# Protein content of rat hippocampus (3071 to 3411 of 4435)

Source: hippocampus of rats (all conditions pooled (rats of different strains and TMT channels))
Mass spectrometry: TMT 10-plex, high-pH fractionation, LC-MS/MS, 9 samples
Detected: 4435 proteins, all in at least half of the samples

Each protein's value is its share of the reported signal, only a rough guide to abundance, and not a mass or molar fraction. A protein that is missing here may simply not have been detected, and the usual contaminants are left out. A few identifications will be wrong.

C1h11orf58, Small acidic protein [G3V8R0]  19 ppm
Pex19, Peroxisomal biogenesis factor 19 [Q9QYU1]  19 ppm
Srsf5, Serine/arginine-rich splicing factor 5 [Q09167]  19 ppm
Aspscr1, ASPSCR1 tether for SLC2A4, UBX domain containing [A0A0G2JWF4]  19 ppm
Pcbp4 [D3ZCS3]  19 ppm
Mrps11, Mitochondrial ribosomal protein S11 [D4A040]  19 ppm
Tub, Tubby protein homolog [O88808]  19 ppm
Nrbp2, Nuclear receptor-binding protein 2 [A0A0G2JT23]  19 ppm
Tbrg4, FAST kinase domain-containing protein 4 [Q5M9G9]  19 ppm
Tsr2 [G3V6B8]  19 ppm
Fibcd1, Fibrinogen C domain containing 1 [D4ADA1]  19 ppm
Srpk1, SRSF protein kinase 1 [A0A0U1RRU0]  19 ppm
Bola3, BolA-like protein 3 [D3ZT98]  19 ppm
A0A0G2K8Q8  19 ppm
Smpd3, Sphingomyelin phosphodiesterase 3 [D4A8L3]  19 ppm
Mat2b, Methionine adenosyltransferase 2 subunit beta [Q5U2R0]  19 ppm
Nrbp1, Nuclear receptor-binding protein [Q3SWT7]  19 ppm
Ndufa11, NADH dehydrogenase [ubiquinone] 1 alpha subcomplex subunit 11 [Q80W89]  19 ppm
H2afy2, Histone H2A [B1WC28]  19 ppm
Trappc1, Trafficking protein particle complex subunit 1 [Q2KMM2]  19 ppm
Rictor, RPTOR independent companion of MTOR, complex 2 [F1M4J0]  19 ppm
Btf3, Transcription factor BTF3 [Q5U3Y8]  19 ppm
Sash1, SAM and SH3 domain containing 1 [F1LU97]  19 ppm
Ramac, RNA guanine-7 methyltransferase activating subunit [D4AD33]  19 ppm
Polr2a, DNA-directed RNA polymerase [D4A5A6]  19 ppm
Tns3, Tensin 3 [F1LN91]  19 ppm
Pick1, PRKCA-binding protein [Q9EP80]  18 ppm
C9orf72, Guanine nucleotide exchange factor C9orf72 homolog [Q66HC3]  18 ppm
Usp47, Ubiquitin carboxyl-terminal hydrolase [F1MAA1]  18 ppm
Cnnm1, Metal transporter [D4A1C0]  18 ppm
Usp31, ubiquitinyl hydrolase 1 [D3ZU27]  18 ppm
Sec61a1, Protein transport protein Sec61 subunit alpha isoform 1 [P61621]  18 ppm
Rcc1, Regulator of chromosome condensation 1 [B1H227]  18 ppm
Mrpl39, Large ribosomal subunit protein mL39 [M0R6J0]  18 ppm
Gga1, Golgi associated, gamma adaptin ear containing, ARF binding protein 1 [Q5FVF3]  18 ppm
Ntng2, Netrin-G2 [A0A0G2K5J5]  18 ppm
Hcls1, Hematopoietic lineage cell-specific protein [Q68FX4]  18 ppm
Srrm1, Serine/arginine repetitive matrix protein 1 [B2RYB3]  18 ppm
F1LU03, Glyceraldehyde-3-phosphate dehydrogenase  18 ppm
Fxyd7, FXYD domain-containing ion transport regulator 7 [P59649]  18 ppm
Zfr, Zinc finger RNA-binding protein [Q562A2]  18 ppm
Rsrc2, Arginine/serine-rich coiled-coil protein 2 [Q5PQR4]  18 ppm
A0A0G2JXG5  18 ppm
G4, Uncharacterized protein C6orf47 homolog [Q6MG51]  18 ppm
Ctnnbl1, Beta-catenin-like protein 1 [Q4V8K2]  18 ppm
Psph, Phosphoserine phosphatase [Q5M819]  18 ppm
Fam3c, Protein FAM3C [Q810F4]  18 ppm
Pdcd4, Programmed cell death protein 4 [Q9JID1]  18 ppm
Appl2, DCC-interacting protein 13-beta [B4F779]  18 ppm
Cd99l2, CD99 antigen-like protein 2 [Q8R1R5]  18 ppm
Inpp5a, Inositol polyphosphate-5-phosphatase A [D3ZZX1]  18 ppm
Ppm1f, Protein phosphatase 1F [Q9WVR7]  18 ppm
Dgke, Diacylglycerol kinase [A0A096UWG9]  18 ppm
Gosr2, Golgi SNAP receptor complex member 2 [O35165]  18 ppm
Cog5, Conserved oligomeric Golgi complex subunit 5 [A0A0G2K9P5]  18 ppm
B4gat1, Beta-1,4-glucuronyltransferase 1 [D3ZHA1]  18 ppm
Dhrs4, Dehydrogenase/reductase SDR family member 4 [Q8VID1]  18 ppm
Col7a1, Collagen alpha-1(VII) chain [D3ZE04]  18 ppm
Timm8a, Mitochondrial import inner membrane translocase subunit Tim8 A [Q9WVA1]  18 ppm
Nmt2, Glycylpeptide N-tetradecanoyltransferase [F1M110]  18 ppm
Rmnd1, Required for meiotic nuclear division 1 homolog [E9PU34]  18 ppm
Cd82, CD82 antigen [O70352]  18 ppm
Hccs, Holocytochrome c-type synthase [D3ZL85]  18 ppm
Pds5b, Sister chromatid cohesion protein PDS5 homolog B [Q6TRW4]  18 ppm
Slc6a11, Sodium- and chloride-dependent GABA transporter 3 [P31647]  18 ppm
Rpl37, Large ribosomal subunit protein eL37 [P61928]  18 ppm
Prickle1, Prickle-like protein 1 [Q71QF9]  18 ppm
Cd34, CD34 antigen isoform 2 [B1PLB1]  18 ppm
Tesc, Calcineurin B homologous protein 3 [D3ZTN1]  18 ppm
Cdh10, Cadherin 10 [F1LR98]  18 ppm
Hook1, Hook microtubule-tethering protein 1 [D3ZB48]  18 ppm
Stx16, Syntaxin 16 [A0A0G2K528]  18 ppm
Zfyve1, Zinc finger FYVE domain-containing protein 1 [D4A3T4]  18 ppm
Nrdc, Nardilysin [P47245]  18 ppm
Golga4, Golgin subfamily A member 4 [Q5U4E6]  18 ppm
Fam131b, Protein FAM131B [Q568Z1]  18 ppm
Parl, Presenilin-associated rhomboid-like protein, mitochondrial [Q3B8P0]  18 ppm
Pnck, Calcium/calmodulin-dependent protein kinase type 1B [O70150]  18 ppm
Coq8a, Atypical kinase COQ8A, mitochondrial [Q5BJQ0]  18 ppm
Cdc23, Cell division cycle protein 23 homolog [F1LRQ6]  18 ppm
Rab5a, Ras-related protein Rab-5A [M0RC99]  18 ppm
Mia2, MIA SH3 domain ER export factor 2 [D3ZVL1]  18 ppm
Map4k3, Mitogen-activated protein kinase kinase kinase kinase 3 [Q924I2]  18 ppm
Rab31, Ras-related protein Rab-31 [Q6GQP4]  17 ppm
Ncoa5, Nuclear receptor coactivator 5 [D3ZEI6]  17 ppm
Hk2, Hexokinase-2 [P27881]  17 ppm
Get1, Guided entry of tail-anchored proteins factor 1 [Q6P6S5]  17 ppm
Gabrb1, Gamma-aminobutyric acid receptor subunit beta-1 [P15431]  17 ppm
Cacnb4, Voltage-dependent L-type calcium channel subunit beta-4 [D4A055]  17 ppm
Csnk1g1, Casein kinase I isoform gamma-1 [Q62761]  17 ppm
Slc25a29, Mitochondrial basic amino acids transporter [Q5HZE0]  17 ppm
Cfh, Complement factor H [Q5XJW6]  17 ppm
Entpd2, Ectonucleoside triphosphate diphosphohydrolase 2 [O35795]  17 ppm
Trappc5, Trafficking protein particle complex subunit 5 [B0BNE3]  17 ppm
Dmxl1, DmX-like protein 1 [D4AA13]  17 ppm
Pip5k1a, Phosphatidylinositol 4-phosphate 5-kinase type-1 alpha [D3ZSI8]  17 ppm
Gmppa, Mannose-1-phosphate guanylyltransferase regulatory subunit alpha [Q5XIC1]  17 ppm
Dhx30, ATP-dependent RNA helicase DHX30 [Q5BJS0]  17 ppm
Ctbp2, C-terminal-binding protein 2 [Q9EQH5]  17 ppm
Trappc2l, Trafficking protein particle complex subunit 2-like protein [B2RYU6]  17 ppm
Lrrfip2, Leucine-rich repeat flightless-interacting protein 2 [Q4V7E8]  17 ppm
Fam98a, Protein FAM98A [Q5FWT1]  17 ppm
Krt8, Keratin, type II cytoskeletal 8 [Q10758]  17 ppm
Clstn1, Calsyntenin-1 [Q6Q0N0]  17 ppm
Hdac11, Histone deacetylase 11 [B2GUW3]  17 ppm
Osbpl9, Oxysterol-binding protein [A0A0G2K9H3]  17 ppm
Jph3, Junctophilin [D3ZWH2]  17 ppm
Cbl, E3 ubiquitin-protein ligase CBL [D3ZV15]  17 ppm
Ndufaf3, NADH dehydrogenase [ubiquinone] 1 alpha subcomplex assembly factor 3 [O08776]  17 ppm
G6pc [Q5FVM2]  17 ppm
Ythdf3, YTH domain-containing family protein [D3ZIY3]  17 ppm
Galk2, N-acetylgalactosamine kinase [Q5XIG6]  17 ppm
Lrba, Lipopolysaccharide-responsive and beige-like anchor protein [A0A0G2JYR4]  17 ppm
A0A0G2K9D7  17 ppm
Dock7, Dedicator of cytokinesis 7 [F1LRS2]  17 ppm
Pigu, GPI-anchor transamidase component PIGU [Q8CHJ1]  17 ppm
Dcakd, Dephospho-CoA kinase domain-containing protein [Q6AY55]  17 ppm
Clic1, Chloride intracellular channel protein 1 [Q6MG61]  17 ppm
Trmt1, tRNA (guanine(26)-N(2))-dimethyltransferase [A0A140UHW6]  17 ppm
Bltp1, Bridge-like lipid transfer protein family member 1 [A0A096MJT6]  17 ppm
Commd6, COMM domain-containing protein 6 [D4A8E7]  17 ppm
Tsc22d3, TSC22 domain family protein 3 [Q9EQZ1]  17 ppm
Ergic3, Endoplasmic reticulum-Golgi intermediate compartment protein [D3ZU83]  17 ppm
Slc22a17, Solute carrier family 22 member 17 [Q9P290]  17 ppm
F7FA68  17 ppm
Sos1, SOS Ras/Rac guanine nucleotide exchange factor 1 [D4A3T0]  17 ppm
Dctn5, Dynactin subunit 5 [G3V8C0]  17 ppm
Mrps5, Small ribosomal subunit protein uS5m [D3ZYT2]  17 ppm
Lgals1, Galectin-1 [P11762]  17 ppm
Custos, Protein CUSTOS [Q5I034]  17 ppm
Phkg2, Phosphorylase b kinase gamma catalytic chain, liver/testis isoform [P31325]  17 ppm
Jpt1, Jupiter microtubule associated homolog 1 [Q6AXU6]  17 ppm
Tubgcp3, Tubulin gamma complex component 3 [A0A0G2JUU7]  17 ppm
Depdc5, GATOR1 complex protein DEPDC5 [D4A362]  17 ppm
Arl1, ADP-ribosylation factor-like protein 1 [P61212]  17 ppm
Tbc1d15, TBC1 domain family, member 15 [F7EZ89]  17 ppm
Dcun1d2, DCN1-like protein [D4AD48]  17 ppm
Vwa8, von Willebrand factor A domain-containing protein 8 [A0A0G2K3W1]  17 ppm
Fryl, FRY like transcription coactivator [D3ZQY4]  17 ppm
Tbc1d10a, TBC1 domain family, member 10a [Q587K3]  17 ppm
Rabggtb, Geranylgeranyl transferase type-2 subunit beta [Q08603]  17 ppm
Myo1c, Unconventional myosin-Ic [Q63355]  16 ppm
Sestd1, SEC14 domain and spectrin repeat-containing protein 1 [B5DFL9]  16 ppm
Ppm1g, Protein phosphatase 1G [F1LNI5]  16 ppm
Edf1, Endothelial differentiation-related factor 1 [P69736]  16 ppm
Cfdp1, Craniofacial development protein 1 [Q75UQ2]  16 ppm
Rwdd4, RWD domain-containing protein 4 [Q569B7]  16 ppm
Fam171b, Family with sequence similarity 171, member B [D3ZTG3]  16 ppm
Zc3h15, Zinc finger CCCH domain-containing protein 15 [Q6U6G5]  16 ppm
Pcyox1l, Pcyox1l protein [B5DEI0]  16 ppm
Prp4k, Serine/threonine-protein kinase PRP4 homolog [Q5RKH1]  16 ppm
Bcl11a, BCL11 transcription factor A [D3ZSY3]  16 ppm
Bpgm, Phosphoglycerate mutase [Q6P6G4]  16 ppm
Wdr77, Methylosome protein WDR77 [Q4QR85]  16 ppm
Serpinb9 [Q6AYF8]  16 ppm
Stx8, Syntaxin-8 [Q9Z2Q7]  16 ppm
Apbb1, Amyloid beta precursor protein binding family B member 1 [P46933]  16 ppm
Sytl5, Synaptotagmin-like protein 5 [Q812E4]  16 ppm
Itch, E3 ubiquitin-protein ligase [A0A0G2K9T1]  16 ppm
Ppp2r5b, Serine/threonine-protein phosphatase 2A 56 kDa regulatory subunit beta isoform [Q80W83]  16 ppm
Cd38, ADP-ribosyl cyclase/cyclic ADP-ribose hydrolase 1 [Q64244]  16 ppm
Fkbp15, Peptidyl-prolyl cis-trans isomerase [D4AE06]  16 ppm
Stx18, Syntaxin-18 [Q68FW4]  16 ppm
Ccdc127, Coiled-coil domain-containing protein 127 [Q6PEB9]  16 ppm
Ppp1r1b, Protein phosphatase 1 regulatory subunit 1B [Q6J4I0]  16 ppm
Csk, Tyrosine-protein kinase CSK [P32577]  16 ppm
Crbn, Protein cereblon [Q56AP7]  16 ppm
Eps8, Epidermal growth factor receptor kinase substrate 8 [F1M3L7]  16 ppm
Akap10, A-kinase anchoring protein 10 [F1LNB3]  16 ppm
Slc25a23, Mitochondrial adenyl nucleotide antiporter SLC25A23 [A0A0G2JVD2]  16 ppm
Katnb1, Katanin p80 WD40 repeat-containing subunit B1 [Q4VFZ4]  16 ppm
Lypla1, Acyl-protein thioesterase 1 [P70470]  16 ppm
Bri3bp, Bri3 binding protein [Q5U3Z5]  16 ppm
Snrpd3, Small nuclear ribonucleoprotein Sm D3 [M0R907]  16 ppm
Lss, Lanosterol synthase [P48450]  16 ppm
Atpaf1, ATP synthase mitochondrial F1 complex assembly factor 1 [D3ZY50]  16 ppm
Nrap, Nebulin-related anchoring protein [D3Z802]  16 ppm
Pigt, Phosphatidylinositol glycan anchor biosynthesis, class T [D4A604]  16 ppm
Cnnm2, Metal transporter CNNM2 [Q5U2P1]  16 ppm
Ggct, gamma-glutamylcyclotransferase [D3ZPV8]  16 ppm
Fibp, Fibp protein [Q6P775]  16 ppm
Ppp1r3g [M0R4A0]  16 ppm
Ermp1, Endoplasmic reticulum metallopeptidase 1 [Q6UPR8]  16 ppm
Trpv2, Transient receptor potential cation channel subfamily V member 2 [Q9WUD2]  16 ppm
Scfd1, Sec1 family domain-containing protein 1 [Q62991]  16 ppm
Gla, Alpha-galactosidase [D3ZJF9]  16 ppm
Abca8a, ATP-binding cassette, subfamily A (ABC1), member 8a [D3ZXD2]  16 ppm
Cacng2, Voltage-dependent calcium channel gamma-2 subunit [Q71RJ2]  16 ppm
Gamt, Guanidinoacetate N-methyltransferase [P10868]  16 ppm
Gna12, Guanine nucleotide-binding protein subunit alpha-12 [Q63210]  16 ppm
Plgrkt, Plasminogen receptor (KT) [D4ACN8]  16 ppm
Ylpm1, YLP motif-containing protein 1 [P0CB49]  16 ppm
Xrcc6, X-ray repair cross-complementing protein 6 [Q6AZ64]  16 ppm
Ppil3, Peptidyl-prolyl cis-trans isomerase-like 3 [Q812D3]  16 ppm
Metap1, Methionine aminopeptidase 1 [D3ZE72]  16 ppm
Herc4, Probable E3 ubiquitin-protein ligase HERC4 [Q5PQN1]  16 ppm
Mllt11, Protein AF1q [Q5M971]  16 ppm
Cisd2, CDGSH iron sulfur domain 2 [D4AAE9]  16 ppm
Ubtf, Nucleolar transcription factor 1 [P25977]  16 ppm
Lyst, Lysosomal trafficking regulator [A0A0G2K5V4]  16 ppm
Pip4k2a, Phosphatidylinositol 5-phosphate 4-kinase type-2 alpha [Q9R0I8]  16 ppm
Ptpn1, Tyrosine-protein phosphatase non-receptor type 1 [P20417]  16 ppm
Nudt5, ADP-sugar pyrophosphatase [Q6AY63]  16 ppm
Hdac4, Histone deacetylase 4 [Q99P99]  16 ppm
Scly, Selenocysteine lyase [Q68FT9]  16 ppm
Sdk2, Sidekick cell adhesion molecule 2 [D3ZDA6]  16 ppm
Rmc1, Regulator of MON1-CCZ1 complex [Q5PPI8]  15 ppm
Erap1, Endoplasmic reticulum aminopeptidase 1 [Q9JJ22]  15 ppm
Nt5c3a [B2GUX5]  15 ppm
Smarca4, SWI/SNF-related matrix-associated actin-dependent regulator of chromatin subfamily A member 4 [Q8K1P7]  15 ppm
Pdcd6, Programmed cell death protein 6 [G3V7W1]  15 ppm
Xdh, Xanthine dehydrogenase/oxidase [P22985]  15 ppm
Ildr2, Immunoglobulin-like domain containing receptor 2 [M0R3U3]  15 ppm
S1pr1, Sphingosine 1-phosphate receptor 1 [P48303]  15 ppm
Stx5, Syntaxin-5 [Q08851]  15 ppm
Mrpl37, Large ribosomal subunit protein mL37 [Q6AXT0]  15 ppm
Klc4, Kinesin light chain 4 [Q5PQM2]  15 ppm
Aplp2, Amyloid beta precursor like protein 2 [P15943]  15 ppm
Ogfod1, Prolyl 3-hydroxylase OGFOD1 [D4ACB4]  15 ppm
Uros, Uroporphyrinogen III synthase [Q5XIF2]  15 ppm
Diras1, DIRAS family GTPase 1 [D4A304]  15 ppm
Chga, Chromogranin-A [P10354]  15 ppm
Jagn1, Protein jagunal homolog 1 [Q4KM64]  15 ppm
Iba57, Iron-sulfur cluster assembly factor IBA57, mitochondrial [D4ADG2]  15 ppm
Ncald, Neurocalcin-delta [Q5PQN0]  15 ppm
Apoh, Beta-2-glycoprotein 1 [P26644]  15 ppm
Pex5, Peroxisomal targeting signal 1 receptor [Q2M2R8]  15 ppm
Kpna6, Importin subunit alpha [A0A0G2JZS1]  15 ppm
Rps27/Rps27l, Small ribosomal subunit protein eS27 [Q71TY3]  15 ppm
Rabep2, Rab GTPase-binding effector protein 2 [Q62835]  15 ppm
Vwa1, von Willebrand factor A domain-containing protein 1 [Q642A6]  15 ppm
Camlg, Guided entry of tail-anchored proteins factor CAMLG [Q6DGG9]  15 ppm
Zdhhc17, Palmitoyltransferase ZDHHC17 [E9PTT0]  15 ppm
Snw1, SNW domain-containing protein 1 [D4A8G7]  15 ppm
Spg7, Mitochondrial inner membrane m-AAA protease component paraplegin [Q7TT47]  15 ppm
Ncbp1, Nuclear cap-binding protein subunit 1 [Q56A27]  15 ppm
Atp9b, Probable phospholipid-transporting ATPase IIB [D4ABB8]  15 ppm
Slc9a6, Sodium/hydrogen exchanger 6 [D3ZJ86]  15 ppm
Eif5b, Eukaryotic translation initiation factor 5B [B2GUV7]  15 ppm
Mbnl1, Muscleblind-like splicing regulator 1 [F1M9N4]  15 ppm
Mark4, non-specific serine/threonine protein kinase [A0A0G2JTD8]  15 ppm
Gopc, Golgi-associated PDZ and coiled-coil motif-containing protein [B4F775]  15 ppm
Arfgap2, ADP-ribosylation factor GTPase-activating protein 2 [Q3MID3]  15 ppm
Sult1a1, Sulfotransferase 1A1 [P17988]  15 ppm
Dmwd, DM1 locus, WD repeat containing [F1M3D2]  15 ppm
Scarb2, Lysosome membrane protein 2 [P27615]  15 ppm
Fhip1b, FHF complex subunit HOOK-interacting protein 1B [Q66H54]  15 ppm
Vps8, VPS8 subunit of CORVET complex [D4A5F7]  15 ppm
Pdxdc1, Pyridoxal-dependent decarboxylase domain-containing protein 1 [B5DFK8]  15 ppm
Golga7, Golgin subfamily A member 7 [Q6AYQ1]  15 ppm
Plxnd1, Plexin-D1 [D4AA77]  15 ppm
Adi1, Acireductone dioxygenase [Q562C9]  15 ppm
Cdk18, Cyclin-dependent kinase 18 [O35832]  15 ppm
Pbxip1, Pre-B-cell leukemia transcription factor-interacting protein 1 [A2VD12]  15 ppm
Slit1, Slit homolog 1 protein [O88279]  15 ppm
Fxyd6, FXYD domain-containing ion transport regulator 6 [Q91XV6]  15 ppm
Chmp1b2, Charged multivesicular body protein 1B2 [G3V6A6]  15 ppm
Cstb, Cystatin-B [P01041]  15 ppm
Adprs, ADP-ribosylhydrolase ARH3 [B0K017]  15 ppm
Gsdmd, Gasdermin D [A0A096MJ11]  15 ppm
Tspan18, Tetraspanin [D4A3U2]  15 ppm
Atg101, Autophagy-related protein 101 [Q6AY69]  15 ppm
Ubqln1, Ubiquilin-1 [Q9JJP9]  15 ppm
Nt5c1a, 5'-nucleotidase, cytosolic IA [D3ZVD3]  15 ppm
Daam2, Dishevelled associated activator of morphogenesis 2 [A0A0G2K988]  15 ppm
Gba, Glucosylceramidase [B2RYC9]  15 ppm
Gatc, Glutamyl-tRNA(Gln) amidotransferase subunit C, mitochondrial [D3ZY68]  14 ppm
Snx18, Sorting nexin [D3ZZ38]  14 ppm
Ppp3cc, Serine/threonine-protein phosphatase [E2CWF1]  14 ppm
Nipal3, NIPA-like domain containing 3 [D3ZZI0]  14 ppm
Ap3s2, Adaptor related protein complex 3 subunit sigma 2 [F1LVM4]  14 ppm
Magoh, Protein mago nashi homolog [Q27W02]  14 ppm
Gas2l1 [D3ZR69]  14 ppm
Igf2r, Cation-independent mannose-6-phosphate receptor [G3V824]  14 ppm
Dnajb12, DnaJ (Hsp40) homolog, subfamily B, member 12 [Q5FVC4]  14 ppm
Erbin, Erbb2 interacting protein [M0R9T2]  14 ppm
Snx32, Sorting nexin [F1LU14]  14 ppm
Gmpr, GMP reductase 1 [Q9Z244]  14 ppm
C10h17orf75, Similar to human chromosome 17 open reading frame 75 [D3ZEJ9]  14 ppm
Abraxas2, Abraxas 2, BRISC complex subunit [D4A415]  14 ppm
Nub1, Negative regulator of ubiquitin-like proteins 1 [F7ES73]  14 ppm
Borcs5, BLOC-1-related complex subunit 5 [B1H257]  14 ppm
Tdrkh, Tudor and KH domain containing [G3V8T7]  14 ppm
Zfand6, AN1-type zinc finger protein 6 [Q6DGF4]  14 ppm
Nt5m, 5',3'-nucleotidase, mitochondrial [D4A5J2]  14 ppm
Pkn1, Serine/threonine-protein kinase N1 [Q63433]  14 ppm
Retreg2, Reticulophagy regulator 2 [Q3MHU5]  14 ppm
Metap2, Methionine aminopeptidase 2 [P38062]  14 ppm
Dyrk1a, Dual specificity tyrosine-phosphorylation-regulated kinase 1A [Q63470]  14 ppm
Kif1b, Kinesin-like protein KIF1B [O88658]  14 ppm
Zmym3, Zinc finger MYM-type containing 3 [A0A096MJ02]  14 ppm
Atg9a, Autophagy-related protein 9A [Q5FWU3]  14 ppm
Sf3b5, Splicing factor 3B subunit 5 [D4A5T1]  14 ppm
Abcf3, ATP-binding cassette sub-family F member 3 [Q66H39]  14 ppm
Ppig, Peptidyl-prolyl cis-trans isomerase G [O55035]  14 ppm
Arih2, E3 ubiquitin-protein ligase ARIH2 [D3ZJB8]  14 ppm
Pank3, Pantothenate kinase 3 [D3ZUQ7]  14 ppm
Ranbp6, Ran-binding protein 6 [D4A634]  14 ppm
Dnajc19 [M0R6L8]  14 ppm
Dgkd, Diacylglycerol kinase [F1M5T2]  14 ppm
Selenom, Selenoprotein M [A0A0G2JZZ4]  14 ppm
Sema4d, Semaphorin 4D [A0A096MJH1]  14 ppm
Lsm14a, LSM14A mRNA processing body assembly factor [A0A0G2JUK2]  14 ppm
Scrn3, Secernin 3 [A0A0G2K189]  14 ppm
Mesd, LRP chaperone MESD [Q5U2R7]  14 ppm, seen in 8 of 9
Plxdc2, Plexin domain containing 2 [B5DEZ8]  14 ppm
Wars2, tryptophan--tRNA ligase [F1M8H2]  14 ppm
Ephb6, Ephrin type-B receptor 6 [P0C0K7]  14 ppm
Anapc1, Anaphase promoting complex subunit 1 [F1M801]  14 ppm
Cd99, Cd99 protein [B4F7A5]  14 ppm
Cmip, C-Maf-inducing protein [A0A0G2JYB9]  14 ppm
Gpr22, G-protein coupled receptor 22 [D4A3U0]  14 ppm
Ankrd40, Ankyrin repeat domain 40 [B2RYI5]  14 ppm
Dynlrb1, Dynein light chain roadblock-type 1 [P62628]  14 ppm
Ahi1, Jouberin [Q6DTM3]  14 ppm
Cul9, Cullin-9 [A0A0G2K652]  14 ppm
Cdc16, CDC16 cell division cycle 16 homolog (S. cerevisiae) [Q4V884]  14 ppm
Washc4, WASH complex subunit 4 [D4A7I6]  14 ppm
Celf5, CUGBP, Elav-like family member 5 [D4A8V0]  14 ppm
Kcnma1, Calcium-activated potassium channel subunit alpha-1 [Q62976]  14 ppm
Tom1, Target of myb1 homolog (Chicken) [Q5XI21]  14 ppm
Pfdn4, Prefoldin subunit 4 [M0R5N4]  14 ppm
Trappc4, Trafficking protein particle complex subunit 4 [Q69BT7]  14 ppm
Hdhd2, Haloacid dehalogenase-like hydrolase domain-containing protein 2 [Q6AYR6]  14 ppm
Kcnj3, G protein-activated inward rectifier potassium channel 1 [P63251]  14 ppm
Hscb, Iron-sulfur cluster co-chaperone protein HscB [D3ZME7]  14 ppm
Dennd5a, DENN domain-containing protein 5A [G3V7Q0]  14 ppm
Stmn2, Stathmin-2 [P21818]  14 ppm
Rpe, ribulose-phosphate 3-epimerase [Q3MIF0]  14 ppm
Engase, mannosyl-glycoprotein endo-beta-N-acetylglucosaminidase [D4AE03]  14 ppm
Nacad, NAC alpha domain containing [F1M6E5]  14 ppm
Ccdc43, Coiled-coil domain-containing protein 43 [Q5BK07]  13 ppm
Glipr2, GLI pathogenesis-related 2 [F1M5V2]  13 ppm
Slc4a8, Electroneutral sodium bicarbonate exchanger 1 [Q6RVG2]  13 ppm
Gclc, Glutamate--cysteine ligase catalytic subunit [P19468]  13 ppm
Cd2bp2, CD2 antigen cytoplasmic tail-binding protein 2 [B4F786]  13 ppm
Dnajb5, Heat shock cognate 40 [D3ZB76]  13 ppm
Eif2b2, Translation initiation factor eIF2B subunit beta [Q62818]  13 ppm
Fdx2, Ferredoxin-2, mitochondrial [D4A8N2]  13 ppm
Atox1, Copper transport protein ATOX1 [Q9WUC4]  13 ppm
Mt2, Metallothionein-2 [P04355]  13 ppm